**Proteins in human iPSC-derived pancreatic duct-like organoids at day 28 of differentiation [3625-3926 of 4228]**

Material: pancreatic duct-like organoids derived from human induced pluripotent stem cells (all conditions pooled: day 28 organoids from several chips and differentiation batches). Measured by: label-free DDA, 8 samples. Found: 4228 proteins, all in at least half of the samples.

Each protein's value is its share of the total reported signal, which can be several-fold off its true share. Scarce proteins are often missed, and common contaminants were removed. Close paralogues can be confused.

TMEM35A: 6.9 ppm; PPP2R1B: 6.9 ppm; ARL10: 6.8 ppm; PROX1: 6.8 ppm; GEMIN5: 6.8 ppm; PCID2: 6.8 ppm; ALG12: 6.8 ppm; BLOC1S2: 6.8 ppm; LPCAT2: 6.8 ppm; SORBS2: 6.8 ppm; AACS: 6.8 ppm; CHUK: 6.8 ppm; MRPL23: 6.8 ppm; FAM241B: 6.8 ppm.
DAGLB: 6.8 ppm; DCUN1D5: 6.7 ppm; ACAD8: 6.7 ppm; C1GALT1: 6.7 ppm; ARHGAP18: 6.7 ppm; UTP18: 6.7 ppm; NFS1: 6.7 ppm; DAB2: 6.7 ppm; NCDN: 6.7 ppm; MECP2: 6.6 ppm; ATRX: 6.6 ppm; BAK1: 6.6 ppm; NECAP1: 6.6 ppm; ESRP2: 6.6 ppm.
GLYR1: 6.6 ppm; FIP1L1: 6.6 ppm; COL4A1: 6.6 ppm; SLC38A7: 6.6 ppm; IL18: 6.6 ppm; SNF8: 6.6 ppm; CLIC6: 6.5 ppm; MPG: 6.5 ppm; RPAP3: 6.5 ppm; CPT1A: 6.5 ppm; AGT: 6.5 ppm; ELP3: 6.5 ppm; BYSL: 6.5 ppm; MFAP1: 6.5 ppm.
CYP2S1: 6.5 ppm; FOXRED1: 6.5 ppm; PLXNB1: 6.5 ppm; SNX7: 6.5 ppm; MTFP1: 6.5 ppm; TBC1D17: 6.4 ppm; SORBS3: 6.4 ppm; WFS1: 6.4 ppm; TPPP3: 6.4 ppm; MFN2: 6.4 ppm; RRM2B: 6.4 ppm; DPY19L3: 6.4 ppm; PIK3R1: 6.4 ppm; CALML4: 6.4 ppm.
PWP1: 6.4 ppm; STX6: 6.3 ppm; STBD1: 6.3 ppm; ITPKC: 6.3 ppm; MIER1: 6.3 ppm; GSTM4: 6.3 ppm; ITGB8: 6.3 ppm; NHEJ1: 6.3 ppm; ITSN1: 6.3 ppm; MRPL27: 6.2 ppm; SLC35E1: 6.2 ppm; ZNF787: 6.2 ppm; WASHC1: 6.2 ppm; RRAS: 6.2 ppm.
PDE6D: 6.2 ppm; DOCK6: 6.2 ppm; TTC13: 6.2 ppm; WDR43: 6.2 ppm; METTL26: 6.2 ppm; GADD45GIP1: 6.2 ppm; ARL5B: 6.1 ppm; COG7: 6.1 ppm; ZMYM3: 6.1 ppm; DAB2IP: 6.1 ppm; CNOT11: 6.1 ppm; MRPS11: 6.1 ppm; FTCD: 6.1 ppm; ARHGAP12: 6.1 ppm.
ARVCF: 6.1 ppm; C12orf57: 6.1 ppm; USH1C: 6 ppm; PUS7: 6 ppm; SH3KBP1: 6 ppm; ARMC9: 6 ppm; HTATIP2: 6 ppm; DCAF1: 6 ppm; PHF6: 6 ppm; WDR45B: 6 ppm; CYTH2: 6 ppm; IGFBP2: 6 ppm; LARP7: 6 ppm; TDRP: 5.9 ppm.
TELO2: 5.9 ppm; RPL7L1: 5.9 ppm; BAD: 5.9 ppm; NECTIN4: 5.9 ppm; TERF2: 5.8 ppm; GABARAP: 5.8 ppm; PTPMT1: 5.8 ppm; YOD1: 5.8 ppm; POU2F1: 5.8 ppm; GATAD2B: 5.8 ppm; GK: 5.8 ppm; PPP2CB: 5.8 ppm; ITCH: 5.8 ppm; PITPNM1: 5.8 ppm.
AKAP9: 5.8 ppm; HBS1L: 5.7 ppm; BNIP3L: 5.7 ppm; S100A3: 5.7 ppm; BCAR1: 5.7 ppm; PIGX: 5.7 ppm; PTAR1: 5.7 ppm; BSPRY: 5.7 ppm; RNF214: 5.7 ppm; GDPD1: 5.7 ppm; RNASEH2A: 5.7 ppm; MRPS33: 5.7 ppm; MYORG: 5.7 ppm; COMMD8: 5.7 ppm.
STK38L: 5.7 ppm; SLC25A46: 5.6 ppm; HEATR3: 5.6 ppm; COX11: 5.6 ppm; F2RL1: 5.6 ppm; SYVN1: 5.6 ppm; PCIF1: 5.6 ppm; ALDH1A3: 5.6 ppm; P4HTM: 5.6 ppm; SNX15: 5.6 ppm; HPSE: 5.6 ppm; SLC25A15: 5.5 ppm; ZC3HC1: 5.5 ppm; MRPL14: 5.5 ppm.
MICU1: 5.5 ppm; ASRGL1: 5.5 ppm; PECR: 5.5 ppm; FBXO21: 5.5 ppm; CLYBL: 5.4 ppm; ECSIT: 5.4 ppm; CHST14: 5.4 ppm; PUM2: 5.4 ppm; PALS2: 5.4 ppm; IL37: 5.4 ppm; STX17: 5.4 ppm; PLEKHA1: 5.4 ppm; ARSL: 5.4 ppm; DNMT1: 5.4 ppm.
LRRC20: 5.4 ppm; MRPS5: 5.3 ppm; CORO1A: 5.3 ppm; ORC2: 5.3 ppm; DHRS1: 5.3 ppm; FYCO1: 5.3 ppm; MB21D2: 5.3 ppm; PACS1: 5.3 ppm; PDPK1: 5.3 ppm; APAF1: 5.3 ppm; SRSF4: 5.3 ppm; TBC1D4: 5.3 ppm; DNAJC17: 5.3 ppm; ATP9A: 5.3 ppm.
VSNL1: 5.3 ppm; PSME4: 5.3 ppm; PSMB8: 5.3 ppm; PLEKHF2: 5.2 ppm; SH3BGRL3: 5.2 ppm; NDRG3: 5.2 ppm; ALG11: 5.2 ppm; TRIM26: 5.2 ppm; LAGE3: 5.2 ppm; PSAPL1: 5.2 ppm; NBAS: 5.2 ppm; ERBB2: 5.2 ppm; EP300: 5.2 ppm; CRYZL1: 5.2 ppm.
ENDOG: 5.2 ppm; MOSPD2: 5.1 ppm; MRPL42: 5.1 ppm; LUZP1: 5.1 ppm; TMPPE: 5.1 ppm; NARS2: 5.1 ppm; GPT2: 5.1 ppm; PCM1: 5.1 ppm; CLCN3: 5.1 ppm; ARPIN: 5.1 ppm; PDXP: 5 ppm; FKBP14: 5 ppm; ACYP2: 5 ppm; LCN2: 5 ppm.
EML2: 5 ppm; RNF20: 5 ppm; CALB2: 5 ppm; GTF3C5: 5 ppm; LUC7L: 5 ppm; KIF21A: 5 ppm; PPFIA1: 5 ppm; RNASEH2B: 5 ppm; CASTOR2: 4.9 ppm; CAMLG: 4.9 ppm; PATL1: 4.9 ppm; MLF2: 4.9 ppm; METTL14: 4.9 ppm; LARP4B: 4.9 ppm.
ALG9: 4.9 ppm; LMCD1: 4.9 ppm; MALT1: 4.9 ppm; SLC4A1AP: 4.9 ppm; NPM3: 4.9 ppm; SHROOM2: 4.8 ppm; SLC1A4: 4.8 ppm; SRPK1: 4.8 ppm; NDFIP1: 4.8 ppm; GNPDA2: 4.8 ppm; VPS52: 4.8 ppm; PUS1: 4.8 ppm; MCAT: 4.8 ppm; EXD2: 4.8 ppm.
MYO1A: 4.8 ppm; PELO: 4.8 ppm; ERI3: 4.8 ppm; MZT2B: 4.8 ppm; UACA: 4.8 ppm; GTF2E1: 4.7 ppm; GPA33: 4.7 ppm; CACNA2D1: 4.7 ppm; BAG2: 4.7 ppm; CNPY4: 4.7 ppm; PPT2: 4.7 ppm; SYS1: 4.7 ppm; MYD88: 4.7 ppm; MAB21L4: 4.6 ppm.
OGFR: 4.6 ppm; ALOXE3: 4.6 ppm; CD200: 4.6 ppm; OCRL: 4.6 ppm; CTCF: 4.6 ppm; XPNPEP2: 4.6 ppm; DNAJC1: 4.6 ppm; DDHD2: 4.6 ppm; CLASP2: 4.5 ppm; IMPACT: 4.5 ppm; ATG16L1: 4.5 ppm; LARP4: 4.5 ppm; ARID2: 4.5 ppm; PPP1R21: 4.5 ppm.
PIGG: 4.5 ppm; COL1A2: 4.5 ppm; ABLIM1: 4.5 ppm; IL36RN: 4.4 ppm; SAP30: 4.4 ppm; RAB4B: 4.4 ppm; ARMC6: 4.4 ppm; CLN3: 4.4 ppm; RPRD2: 4.4 ppm; MTARC2: 4.4 ppm; GATB: 4.4 ppm; ZCCHC8: 4.4 ppm; COMMD5: 4.3 ppm; NLRX1: 4.3 ppm.
SMPD3: 4.3 ppm; EOGT: 4.3 ppm; RUSF1: 4.3 ppm; RNF114: 4.3 ppm; GNAQ: 4.3 ppm; CDKN2AIPNL: 4.3 ppm; RXRB: 4.3 ppm; UGCG: 4.3 ppm; FHIP2A: 4.3 ppm; TIMP1: 4.2 ppm; RPP40: 4.2 ppm; XPO4: 4.2 ppm; CHD1L: 4.2 ppm; MED15: 4.2 ppm.
NCALD: 4.2 ppm; IFI30: 4.2 ppm; HEMK2: 4.2 ppm; GATAD2A: 4.2 ppm; FREM2: 4.2 ppm; GTF3C3: 4.1 ppm; ZFYVE1: 4.1 ppm; LRRFIP2: 4.1 ppm; TARBP2: 4.1 ppm; GGCX: 4.1 ppm; RTF1: 4.1 ppm; PIH1D1: 4.1 ppm; PWP2: 4.1 ppm; RBPMS: 4.1 ppm.
MAK16: 4.1 ppm; TMEM40: 4.1 ppm; NOL11: 4 ppm; GAB1: 4 ppm; NAA20: 4 ppm; BCL10: 4 ppm; SPAG1: 4 ppm; MRPL16: 4 ppm.